## Ranbp17 (RAN-binding protein 17) in Rattus norvegicus

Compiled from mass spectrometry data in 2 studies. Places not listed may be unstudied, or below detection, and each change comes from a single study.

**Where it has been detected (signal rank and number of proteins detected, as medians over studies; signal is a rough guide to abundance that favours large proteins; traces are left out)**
spermatids | rank 920 of 4200 (1 study)
spermatocytes | rank 940 of 4300 (1 study)
Sertoli cells | rank 3000 of 4400 (1 study)
cultured neuronal cells | rank 4300 of 6300 (1 study)